# Homo sapiens Ankyrin repeat domain-containing protein 9 (ANKRD9)

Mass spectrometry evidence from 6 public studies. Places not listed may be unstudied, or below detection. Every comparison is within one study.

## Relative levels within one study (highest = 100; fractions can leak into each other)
• SK-BR-3 cells 100, LCC2 cells 92, MCF7 cells 81, HCC1937 cells 73, down to HCC1569 cells 40

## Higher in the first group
• polychromatophilic stage vs late basophilic stage — FACS-sorted erythroid cells from in vitro differentiation of human CD34+ hematopoietic stem and progenitor cells — 2× (n=4)
• orthochromatic stage vs polychromatophilic stage — FACS-sorted erythroid cells from in vitro differentiation of human CD34+ hematopoietic stem and progenitor cells — 3.7× (n=4)
• MLN4924 (2 µM, 24 h) vs DMSO — human HEK293T cells — 2.6× (n=3)

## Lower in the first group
• compound T (48 h) vs DMSO — human LNCaP cells — 1.6× (n=3)
• 2% DMSO vs N2B27 medium without DMSO — human naive pluripotent stem cells differentiated in 2D culture toward trophectoderm — 2.1×

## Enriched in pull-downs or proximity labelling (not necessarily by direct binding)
• FLAG-STREP-Elongin-C/MYC-Elongin-B pull-down vs FLAG-STREP empty vector pull-down — anti-FLAG/STREP affinity purifications from human HEK293T cells — quantified only in Elongin-C bait (n=3)